**Prolow-density lipoprotein receptor-related protein 1 (Lrp1), Mus musculus (entries 1 to 250 of 500)**

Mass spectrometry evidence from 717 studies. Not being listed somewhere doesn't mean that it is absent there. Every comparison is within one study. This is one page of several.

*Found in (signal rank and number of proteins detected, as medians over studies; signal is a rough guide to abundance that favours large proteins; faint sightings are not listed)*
• pulmonary artery smooth muscle cells  no. 23 of 2200 (1 study)
• skin fibroblasts  no. 43 of 5400 (1 study)
• TtT/GF cells  no. 28 of 2000 (1 study)
• N9 microglia  no. 54 of 6300 (1 study)
• thalamus  no. 120 of 8800 (1 study)
• ML-1 cells  no. 100 of 7000 (1 study)
• embryo head  no. 110 of 7400 (1 study)
• lung fibroblasts  no. 120 of 7100 (1 study)
• gonadal white adipose tissue  no. 48 of 1000 (1 study)
• preosteoclasts  no. 120 of 5600 (1 study)
• LLC cells  no. 140 of 5500 (1 study)
• peritoneal exudate cells  no. 140 of 4700 (1 study)
• cortical neurons (Mus musculus with West Nile virus)  no. 140 of 4800 (1 study)
• lymph node fibroblastic reticular cells  no. 110 of 2800 (1 study)
• spinal cord stem cell cultures  no. 160 of 4900 (1 study)
• alveolar macrophages  no. 150 of 4000 (1 study)
• MC3T3 cells  no. 56 of 480 (1 study)
• cortico-hippocampal neurons  no. 160 of 3800 (1 study)
• diaphragm  no. 230 of 6100 (1 study)
• pericytes  no. 210 of 5000 (1 study)
• CLU177 cells  no. 200 of 4100 (1 study)
• prefrontal cortex  no. 230 of 5600 (4 studies, 100 to 520)
• dorsal root ganglion macrophages  no. 140 of 1900 (1 study)
• ear dermis  no. 140 of 2000 (1 study)
• macrophages  no. 250 of 5500 (2 studies, 190 to 310)
• back skin dermis  no. 150 of 1900 (1 study)
• cortical astrocytes  no. 220 of 3900 (2 studies, 23 to 410)
• spinal cord neural stem cells  no. 260 of 5400 (1 study)
• fibroblasts  no. 300 of 6400 (2 studies, 13 to 580)
• mesangial cells  no. 230 of 3500 (1 study)
• ovary  no. 340 of 6900 (2 studies, 250 to 430)
• NIH-3T3 cells  no. 280 of 4600 (8 studies, middle half 240 to 450)
• mammary xenograft tumor (Homo sapiens with Mus musculus)  no. 380 of 8100 (1 study)
• Y1 cells  no. 260 of 3400 (1 study)
• KP-1 cells  no. 270 of 3600 (1 study)
• periodontal ligament  no. 100 of 500 (1 study)
• E0771 cells  no. 370 of 6000 (1 study)
• cortical cultures (Mus musculus with Human alphaherpesvirus 1)  no. 310 of 4100 (1 study)
• peritoneal mast cells  no. 340 of 4700 (1 study)
• J774A.1 cells  no. 390 of 5900 (1 study)
• nucleus pulposus  no. 330 of 4300 (1 study)
• hippocampal slice culture  no. 220 of 1800 (1 study)
• NSC-34 cells  no. 420 of 6300 (1 study)
• MH22a cells  no. 420 of 6300 (1 study)
• colon epithelial cells  no. 440 of 6800 (3 studies, 270 to 1200)
• medial prefrontal cortex  no. 260 of 2400 (1 study)
• tenocytes  no. 420 of 6200 (1 study)
• cultured hippocampal neurons  no. 370 of 4400 (1 study)
• RAW264.7 cells  no. 390 of 4900 (5 studies, 150 to 920)
• colon epithelium (Mus musculus with Citrobacter rodentium)  no. 450 of 6300 (1 study)
• alveolar type 2 cells  no. 350 of 3700 (1 study)
• hepatoma cells  no. 540 of 8600 (1 study)
• mixed forebrain culture  no. 340 of 3300 (1 study)
• thoracic aorta  no. 520 of 7900 (1 study)
• skin  no. 320 of 2700 (3 studies, 270 to 1500)
• immortalized bone marrow-derived macrophages  no. 410 of 4400 (5 studies, 180 to 2500)
• bone marrow-derived macrophages  no. 390 of 3600 (13 studies, middle half 77 to 460)
• Hoxb8-derived macrophages  no. 440 of 4300 (1 study)
• lung neutrophils  no. 420 of 3800 (1 study)
• anterior presomitic mesoderm  no. 600 of 7500 (1 study)
• muscle stem cells  no. 540 of 5900 (2 studies, 340 to 740)
• 3T3-L1 adipocytes  no. 390 of 3000 (1 study)
• synovial fluid  no. 320 of 2000 (1 study)
• primary myoblasts  no. 510 of 5000 (2 studies, 210 to 820)
• somites  no. 630 of 7500 (1 study)
• MPC3 cells  no. 370 of 2500 (1 study)
• ileum  no. 570 of 6100 (1 study)
• liver-recruited macrophages  no. 500 of 4600 (1 study)
• visceral adipose tissue  no. 590 of 6300 (2 studies, 480 to 710)
• bone marrow-derived dendritic cells (Mus musculus with Murine coronavirus)  no. 380 of 2600 (1 study)
• monocytic MDSCs  no. 330 of 1900 (1 study)
• pancreatic ductal adenocarcinoma xenograft (Homo sapiens with Mus musculus)  no. 410 of 2800 (1 study)
• embryonic fibroblasts  no. 540 of 4800 (26 studies, middle half 310 to 980)
• immortalized macrophages  no. 450 of 3400 (2 studies, 370 to 530)
• primary neurons  no. 550 of 5000 (2 studies, 450 to 650)
• subcutaneous adipose tissue  no. 620 of 6200 (2 studies, 500 to 750)
• spinal cord macrophages  no. 720 of 8400 (1 study)
• blood myeloid cells  no. 630 of 6000 (1 study)
• posterior presomitic mesoderm  no. 710 of 7400 (1 study)
• neocortex  no. 600 of 5100 (1 study)
• hepatocytes  no. 600 of 5300 (4 studies, 200 to 1100)
• cecal submucosal edema  no. 390 of 2100 (1 study)
• glomeruli  no. 840 of 9700 (1 study)
• forepaw  no. 510 of 3500 (1 study)
• brain  no. 570 of 4400 (43 studies, middle half 300 to 1000)
• ventral tegmental area  no. 490 of 3200 (1 study)
• C2C12 cells  no. 680 of 6100 (2 studies, 580 to 780)
• bone marrow monocytes  no. 560 of 4100 (1 study)
• gonadal white adipocytes  no. 770 of 7600 (1 study)
• cortical cultures  no. 460 of 2700 (2 studies, 270 to 640)
• spleen  no. 740 of 7000 (10 studies, middle half 570 to 2500)
• aortic root  no. 450 of 2400 (1 study)
• tendon  no. 500 of 3000 (2 studies, 290 to 710)
• aorta  no. 490 of 2800 (6 studies, 250 to 670)
• gonadal adipose tissue  no. 760 of 6400 (1 study)
• pancreas  no. 790 of 7000 (3 studies, 730 to 4600)
• epididymal white adipose tissue  no. 660 of 4800 (5 studies, 260 to 1100)
• kidney glomerulus  no. 910 of 8800 (1 study)
• calvarial osteoblasts  no. 680 of 4800 (1 study)
• lung  no. 700 of 5000 (21 studies, middle half 290 to 1000)
• reprogrammed hepatocytes  no. 620 of 3800 (1 study)
• subcutaneous white adipose tissue  no. 790 of 6100 (3 studies, 700 to 1200)
• frontal cortex  no. 750 of 5400 (2 studies, 630 to 860)
• proximal colon  no. 790 of 5900 (1 study)
• distal colon  no. 800 of 6000 (1 study)
• hippocampus  no. 680 of 4200 (44 studies, middle half 450 to 1100)
• IMG microglial cells  no. 920 of 7700 (2 studies, 870 to 970)
• superior mesenteric artery  no. 520 of 2400 (1 study)
• forebrain  no. 720 of 4700 (2 studies, 320 to 1100)
• cortical neurons  no. 740 of 4900 (9 studies, middle half 320 to 1000)
• bronchoalveolar lavage fluid  no. 470 of 1900 (2 studies, 350 to 580)
• aortic arch  no. 480 of 1900 (2 studies, 60 to 910)
• GT1-7 cells  no. 690 of 3700 (1 study)
• liver  no. 760 of 4500 (93 studies, middle half 370 to 1100)
• C2C12 myotubes  no. 690 of 3700 (4 studies, 550 to 1200)
• astrocytes  no. 940 of 6800 (2 studies, 490 to 1400)
• intestine  no. 890 of 6000 (4 studies, 340 to 1900)
• cerebral cortex  no. 790 of 4500 (15 studies, middle half 220 to 920)
• cerebrospinal fluid  no. 390 of 1100 (7 studies, 190 to 520)
• blood plasma  no. 360 of 840 (9 studies, middle half 320 to 480)
• bone marrow-derived macrophages (Mus musculus with Mycobacterium avium)  no. 580 of 2100 (1 study)
• EpH4 cells  no. 530 of 1800 (1 study)
• ascites  no. 480 of 1500 (2 studies, 440 to 520)
• embryonic cerebral cortex  no. 990 of 6200 (2 studies, 690 to 1300)
• cortex  no. 640 of 2500 (5 studies, 240 to 1500)
• hepatocellular carcinoma tumor  no. 420 of 1100 (1 study)
• hippocampal neurons  no. 1100 of 7300 (2 studies, 570 to 1600)
• hypothalamus  no. 920 of 5000 (8 studies, middle half 730 to 1300)
• peritoneal macrophages  no. 1100 of 6800 (1 study)
• cerebral microvessels  no. 640 of 2300 (1 study)
• B16-F10 cells  no. 1200 of 7400 (1 study)
• splenic red pulp macrophages  no. 1100 of 6400 (1 study)
• sciatic nerve  no. 1100 of 6400 (5 studies, 100 to 1500)
• head  no. 1000 of 5800 (1 study)
• intestinal villus  no. 440 of 1000 (1 study)
• retinal progenitor cells  no. 960 of 4700 (1 study)
• RAW264.7 cells (Mus musculus with Streptococcus suis)  no. 740 of 2800 (1 study)
• striatum  no. 980 of 4900 (10 studies, middle half 700 to 1600)
• adipose tissue  no. 1100 of 6500 (1 study)
• tail tendon  no. 680 of 2300 (1 study)
• dentate gyrus  no. 880 of 3800 (2 studies, 680 to 1100)
• back skin  no. 860 of 3600 (1 study)
• BMA3.1A7 cells  no. 1100 of 5500 (1 study)
• circle of Willis  no. 920 of 4000 (1 study)
• neural retina  no. 1200 of 6200 (2 studies, 860 to 1500)
• blood serum  no. 430 of 840 (3 studies, 53 to 520)
• podocytes  no. 1100 of 5500 (2 studies, 100 to 2100)
• olfactory bulb  no. 910 of 3600 (3 studies, 580 to 1000)
• right atrium  no. 1100 of 5500 (2 studies, 860 to 1400)
• intestinal smooth muscle  no. 470 of 960 (1 study)
• Pfa1 cells  no. 990 of 4100 (1 study)
• bone marrow stromal cells  no. 460 of 800 (1 study)
• colon (Mus musculus with Citrobacter rodentium)  no. 1100 of 4700 (1 study)
• cochlea  no. 580 of 1300 (1 study)
• left atrium  no. 1200 of 5300 (2 studies, 850 to 1500)
• paw skin  no. 1400 of 6900 (2 studies, 1300 to 1400)
• corpus callosum  no. 1200 of 5100 (2 studies, 540 to 1800)
• cultured microglia  no. 1400 of 7000 (1 study)
• dorsal root ganglion  no. 1500 of 7900 (3 studies, 120 to 1700)
• testis  no. 1300 of 5500 (8 studies, middle half 1200 to 1500)
• cecum  no. 1100 of 4200 (1 study)
• calvaria  no. 1200 of 4600 (1 study)
• iKras PDAC cells  no. 1300 of 5100 (1 study)
• stomach  no. 1600 of 7700 (3 studies, 1600 to 2400)
• neural stem cells  no. 1100 of 3700 (4 studies, 25 to 2100)
• large intestine  no. 1600 of 7300 (1 study)
• brain endothelial cells  no. 1300 of 4900 (4 studies, 300 to 2000)
• embryo  no. 1400 of 5700 (1 study)
• retina  no. 1200 of 4500 (12 studies, middle half 680 to 1500)
• heart left ventricle  no. 1300 of 4700 (2 studies, 650 to 1900)
• cornea  no. 620 of 1100 (1 study)
• bone marrow-derived dendritic cells  no. 1000 of 2900 (2 studies, 230 to 1800)
• middle cerebral artery  no. 620 of 1100 (1 study)
• microglia  no. 1500 of 6000 (9 studies, middle half 530 to 1700)
• spinal cord  no. 1100 of 3300 (5 studies, 820 to 1900)
• small intestine  no. 1500 of 6000 (2 studies, 1300 to 1700)
• muscle  no. 1100 of 3500 (2 studies, 630 to 1700)
• kidney (Mus musculus with Mouse kidney parvovirus)  no. 890 of 2100 (1 study)
• bone marrow  no. 1600 of 6200 (3 studies, 630 to 2600)
• forebrain excitatory neurons  no. 1400 of 4700 (1 study)
• suprachiasmatic nucleus  no. 780 of 1500 (1 study)
• lung tumor  no. 1400 of 5000 (2 studies, 450 to 2400)
• MEF cells  no. 1500 of 5100 (1 study)
• brainstem  no. 1500 of 5000 (2 studies, 1100 to 1900)
• lens  no. 1200 of 3100 (2 studies, 980 to 1400)
• BV-2 cells  no. 1400 of 4300 (4 studies, 420 to 2600)
• brown adipose tissue  no. 1500 of 4600 (9 studies, middle half 990 to 2000)
• primary hepatocytes  no. 1500 of 4900 (2 studies, 1000 to 2000)
• small intestine epithelium  no. 1400 of 4200 (2 studies, 1300 to 1500)
• urine  no. 970 of 2000 (1 study)
• cerebellum  no. 1300 of 3600 (11 studies, middle half 1000 to 1600)
• gastric epithelial cells  no. 1400 of 4400 (1 study)
• flexor digitorum brevis muscle  no. 890 of 1700 (1 study)
• small mesenteric artery  no. 720 of 1100 (1 study)
• hippocampal CA pyramidal cell layer  no. 1400 of 3800 (1 study)
• LM3 cells  no. 1700 of 5800 (1 study)
• kidney  no. 1700 of 5700 (19 studies, middle half 1100 to 2300)
• abscess interface (Mus musculus with Staphylococcus aureus)  no. 1100 of 2200 (1 study)
• jejunum  no. 1700 of 5400 (3 studies, 770 to 1900)
• kidney abscess (Mus musculus with Staphylococcus aureus)  no. 1100 of 2100 (1 study)
• Pfa1 embryonic fibroblasts  no. 1000 of 1900 (1 study)
• cortical GFP-negative cells  no. 1500 of 3900 (2 studies, 1100 to 1900)
• dentate gyrus granule cell layer  no. 1500 of 3700 (1 study)
• glomerulus  no. 1800 of 5100 (4 studies, 980 to 2100)
• nucleus accumbens  no. 1100 of 1900 (3 studies, 940 to 1200)
• KPK cells  no. 1500 of 3700 (1 study)
• inhibitory forebrain neurons  no. 1600 of 3800 (1 study)
• midbrain  no. 1800 of 5100 (1 study)
• soleus muscle  no. 1700 of 4500 (6 studies, 1200 to 2100)
• right ventricle  no. 1800 of 4900 (3 studies, 1400 to 3100)
• heart  no. 1600 of 4000 (20 studies, middle half 1100 to 2100)
• Purkinje cells  no. 1300 of 2600 (1 study)
• NCU10K cells  no. 1500 of 3600 (1 study)
• colon  no. 1600 of 3300 (12 studies, middle half 1100 to 1700)
• cardiac outflow tract  no. 2200 of 6200 (1 study)
• bone marrow inflammatory monocytes  no. 2300 of 6700 (1 study)
• intestinal crypts  no. 1700 of 3800 (2 studies, 1100 to 2300)
• pancreatic epithelial cells  no. 2100 of 5400 (1 study)
• forearm bone  no. 2300 of 6400 (1 study)
• femur  no. 2300 of 6200 (1 study)
• blood basophils  no. 1800 of 3700 (1 study)
• skeletal muscle  no. 1900 of 3800 (7 studies, 760 to 2600)
• spermatogonia  no. 2600 of 7300 (1 study)
• osteoclasts  no. 1800 of 3400 (1 study)
• pelvis  no. 2400 of 6100 (1 study)
• extensor digitorum longus muscle  no. 1800 of 3400 (2 studies, 1100 to 2400)
• sperm  no. 2100 of 4600 (2 studies, 1400 to 2800)
• liver sinusoidal endothelial cells  no. 2500 of 6500 (1 study)
• muscle satellite cells  no. 1700 of 2700 (1 study)
• pancreatic cancer cells  no. 2800 of 7100 (1 study)
• Hepa 1-6 cells  no. 3000 of 7800 (1 study)
• cardiomyocytes  no. 2600 of 5800 (2 studies, 2200 to 2900)
• quadriceps muscle  no. 2200 of 4200 (2 studies, 1900 to 2500)
• mIMCD-3 cells  no. 2400 of 5100 (2 studies, 2400 to 2500)
• muscle-tendon junction  no. 2000 of 3400 (1 study)
• intestinal epithelial cells  no. 3000 of 7300 (1 study)
• left ventricle  no. 2500 of 4900 (4 studies, 1400 to 3300)
• tibialis anterior muscle  no. 2000 of 3000 (1 study)
• kidney tubules  no. 3000 of 6600 (1 study)
• sublingual gland  no. 2500 of 3900 (1 study)
• neural progenitor cells  no. 2700 of 4600 (2 studies, 1300 to 4100)
• submandibular gland  no. 2500 of 3900 (1 study)
• fetal liver HSPCs  no. 2500 of 3800 (1 study)
• embryonic stem cells  no. 3200 of 6300 (6 studies, 1900 to 3900)
• neuroblastoma tumor  no. 3700 of 8200 (2 studies, 3200 to 4300)
• cancer-associated fibroblasts  no. 3100 of 5500 (1 study)
• pancreatic islets  no. 4100 of 8400 (3 studies, 2700 to 4100)
• thymus  no. 4300 of 7900 (2 studies, 4100 to 4500)
• gastruloids  no. 3600 of 5500 (1 study)
• blood progenitor cells  no. 5500 of 8300 (1 study)